RPS6 – 40S ribosomal protein S6 in Chlamydomonas reinhardtii [A8J1G8]

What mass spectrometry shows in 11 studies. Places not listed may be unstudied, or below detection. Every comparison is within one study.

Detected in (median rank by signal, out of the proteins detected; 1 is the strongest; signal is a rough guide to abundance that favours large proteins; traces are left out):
* cultured cells	rank 160 of 1900 (10 studies, middle half 110 to 220)

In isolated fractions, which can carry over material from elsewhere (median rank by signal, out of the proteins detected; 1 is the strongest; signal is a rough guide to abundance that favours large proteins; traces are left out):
* cultured cells, extracellular vesicles	rank 170 of 1400 (1 study)

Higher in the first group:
* 0.2 M NaCl for 18 h vs time-matched control without added NaCl, in cultures of Chlamydomonas reinhardtii low-starch strain CC-4325 sta1-1 grown in TAP medium: 1.5-fold (n=2)
* 0.2 M NaCl for 11 h vs onset of NaCl stress (0 h), in cultures of Chlamydomonas reinhardtii low-starch strain CC-4325 sta1-1 grown in TAP medium: 1.4-fold (n=2)